Title: Mus musculus Ell (RNA polymerase II elongation factor ELL) [O08856]

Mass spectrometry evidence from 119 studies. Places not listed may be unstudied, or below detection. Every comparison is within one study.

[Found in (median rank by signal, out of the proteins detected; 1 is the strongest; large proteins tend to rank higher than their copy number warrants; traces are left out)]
γδT17 cells	no. 460 of 6100 (1 study)
spermatocytes	no. 1400 of 7000 (1 study)
Th17 cells	no. 1400 of 6000 (1 study)
spermatogonia	no. 2000 of 7300 (1 study)
small intestine epithelium	no. 1800 of 4900 (1 study)
E0771 cells	no. 2300 of 6000 (1 study)
pluripotent stem cells	no. 2500 of 7000 (1 study)
activated CD4+ T cells	no. 2100 of 4600 (2 studies, 1600 to 2700)
pancreatic cancer cells	no. 2800 of 7100 (1 study)
CGR8 cells	no. 2700 of 6000 (1 study)
Ba/F3 cells	no. 2700 of 5700 (1 study)
NIH-3T3 cells	no. 3000 of 6800 (3 studies, 1400 to 4100)
naive CD4+ T cells	no. 2400 of 4200 (2 studies, 2000 to 2700)
J774A.1 cells	no. 2800 of 5900 (1 study)
embryonic fibroblasts	no. 3100 of 6400 (7 studies, 1900 to 5200)
bone marrow inflammatory monocytes	no. 3200 of 6700 (1 study)
Th2 cells	no. 3300 of 7200 (2 studies, 2400 to 4300)
embryonic stem cells	no. 3100 of 5700 (15 studies, middle half 2500 to 3300)
hepatoma cells	no. 3800 of 8600 (1 study)
intestinal crypts	no. 2600 of 4100 (1 study)
cytotoxic T cells	no. 3400 of 6600 (5 studies, 3000 to 3400)
T cells	no. 3600 of 7400 (1 study)
Neuro-2a cells	no. 3600 of 7200 (2 studies)
bone marrow-derived macrophages	no. 3800 of 7800 (1 study)
MutuDC cells	no. 3400 of 6400 (1 study)
liver	no. 3300 of 6000 (13 studies, middle half 3000 to 5300)
blood progenitor cells	no. 4000 of 8300 (1 study)
BV-2 cells	no. 3500 of 6200 (3 studies, 2900 to 4700)
MII oocytes	no. 3300 of 5200 (2 studies, 3100 to 3400)
BMA3.1A7 cells	no. 3400 of 5500 (1 study)
RAW264.7 cells	no. 3600 of 6200 (1 study)
round spermatids	no. 3900 of 7000 (1 study)
colon epithelial cells	no. 3200 of 4700 (1 study)
immortalized bone marrow-derived macrophages	no. 3500 of 5700 (2 studies, 3100 to 4000)
CD8+ T cells	no. 3900 of 6900 (8 studies, middle half 3700 to 4200)
lung fibroblasts	no. 4000 of 7100 (1 study)
late 1-cell embryo	no. 3500 of 5200 (2 studies, 3400 to 3500)
MH22a cells	no. 3800 of 6300 (1 study)
lung adenocarcinoma cells	no. 3600 of 5500 (1 study)
CD4+ T cells	no. 4100 of 7100 (5 studies, 3600 to 4400)
activated B cells	no. 4400 of 7800 (2 studies, 3900 to 4800)
ML-1 cells	no. 4200 of 7000 (1 study)
IMG microglial cells	no. 4500 of 7700 (2 studies, 3900 to 5000)
thymus	no. 4600 of 8000 (1 study)
ovary	no. 4600 of 7900 (1 study)
testis	no. 5200 of 9600 (2 studies, 4500 to 5800)
microglia	no. 4500 of 7200 (2 studies, 4000 to 5000)
somites	no. 4600 of 7500 (1 study)
anterior presomitic mesoderm	no. 4600 of 7500 (1 study)
posterior presomitic mesoderm	no. 4700 of 7400 (1 study)
B cells	no. 4800 of 7500 (1 study)
mast cells	no. 4500 of 6600 (1 study)
podocytes	no. 4800 of 7400 (1 study)
glomeruli	no. 5600 of 9700 (1 study)
lymph node T cells	no. 4700 of 7000 (1 study)
peritoneal macrophages	no. 4700 of 6800 (1 study)
fibroblasts	no. 5100 of 7900 (1 study)
spinal cord macrophages	no. 5300 of 8400 (1 study)
B16-F10 cells	no. 5100 of 7400 (1 study)
hepatocytes	no. 5200 of 7700 (2 studies, 5200 to 5300)
spleen	no. 5800 of 8800 (2 studies, 5300 to 6200)
MIN6 cells	no. 5600 of 8300 (1 study)
kidney	no. 5900 of 8700 (2 studies, 4700 to 7100)

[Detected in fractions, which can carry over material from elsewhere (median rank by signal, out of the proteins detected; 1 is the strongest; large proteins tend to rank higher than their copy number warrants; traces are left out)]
embryonic stem cells, nucleus	no. 1200 of 6700 (1 study)
embryonic stem cells, chromatin	no. 1100 of 3900 (4 studies, 860 to 1600)

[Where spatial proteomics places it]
nucleus	liver

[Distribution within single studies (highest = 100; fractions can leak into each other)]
fractions of neural stem cells: cytosol 100, whole 68, nucleus 50

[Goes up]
primary B cells from mouse lymph nodes, activated in culture | LPS + IL-4 stimulation vs naive | 6.9x (n=3)
primary B cells from mouse lymph nodes | activated vs naive | 3.3x (n=3)
CD19+ B cells sorted from lymph nodes of adult C57BL/6 mice | LPS and IL-4 (24 h) vs naive | 2.1x (n=3)
B cells purified from lymph nodes of adult C57BL/6 mice | anti-CD40 + IL-4 (40 h) vs naive | 2.5x (n=3)
B cells purified from lymph nodes of adult C57BL/6 mice | anti-IgM (40 h) vs naive | 2.1x (n=3)
B cells purified from lymph nodes of adult C57BL/6 mice | anti-IgM + anti-CD40 (40 h) vs naive | 2.2x (n=3)
B cells purified from lymph nodes of adult C57BL/6 mice | anti-IgM + anti-CD40 + IL-4 (40 h) vs naive | 2.3x (n=3)
B cells purified from lymph nodes of adult C57BL/6 mice | anti-IgM + IL-4 (40 h) vs naive | 2.4x (n=3)
CD8+ T cells from wild-type mice | CD3/CD28 stimulation for 48 h vs not stimulated, Foxk1 knockout | 1.6x (n=4)
immortalized bone-marrow-derived macrophages from mice | Pam3CSK4 (100 ng/mL, 6 h) vs untreated | 7x (n=3)
immortalized bone-marrow-derived macrophages from mice | transfected Kdo2-lipid A (1 ng/mL, 24 h) vs untreated | 6.1x (n=3)
immortalized bone-marrow-derived macrophages from mice | Pam3CSK4 priming then transfected Kdo2-lipid A vs untreated | 4.6x (n=3)
immortalized bone-marrow-derived macrophages from mice | Pam3CSK4 priming then transfected lipid IVa vs untreated | 5.1x (n=3)
cultured mouse keratinocytes co-cultured with dermal fibroblasts | Foxn1 overexpression vs GFP control, both in normoxia | 2.5x
cultured mouse keratinocytes co-cultured with dermal fibroblasts | Foxn1 overexpression vs GFP control, both in hypoxia | 2.9x

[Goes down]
cultured mouse cells with wild-type ZNG1 | Beng50 vs untreated, wild-type cells | quantified only in WT untreated (n=4)
mouse Hepa1-6 hepatoma cells | 6-AN/Cys@ZIF-8 (24 h) vs untreated | 1.9x (n=4)
kidney of C57BL/6J mice | 4 weeks vs 1 week of age | 1.8x (n=10)
liver of adult male mice | fast food-mimicking diet vs low-fat diet, both at 22 °C for 24 weeks | 7.5x (n=6)
macrophages differentiated in culture from mouse Hoxb8 progenitors with M-CSF | poly(I:C) (10 µg/ml, 24 h) vs untrained | 1.9x (n=4)
sorted male germ cells from mouse testis | zygotene vs leptotene spermatocytes | 2.4x (n=3)
spleen of C57BL/6J mice | 4 weeks vs 1 week of age | 1.6x (n=10)

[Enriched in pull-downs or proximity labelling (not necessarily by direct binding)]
anti-GR chromatin pull-downs from liver of mice on a low-fat diet vs anti-IgG chromatin pull-downs from liver of mice on a low-fat diet | GR ChIP vs IgG ChIP, low-fat diet | quantified only in LF GR (n=3)
anti-GR chromatin pull-downs from liver of mice on a high-fat diet vs anti-IgG chromatin pull-downs from liver of mice on a high-fat diet | GR ChIP vs IgG ChIP, high-fat diet | quantified only in HF GR (n=3)
streptavidin pull-downs with biotinylated RNA oligonucleotides from lysate of mouse NSC-34 cells | Biotin-pd7SK pull-down vs scrambled Biotin-scr control | quantified only in 7SK pull-down (n=3)

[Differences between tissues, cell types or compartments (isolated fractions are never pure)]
mouse neural stem cells | nucleus vs cytosol | 2x lower (n=4)

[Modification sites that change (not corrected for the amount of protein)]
S300 phosphorylation (O08856): quiescent primary lung fibroblasts from mice, grown to confluence in culture | 32 °C vs 37 °C, both in 350 mOsm/l medium | 1.4x higher (n=2)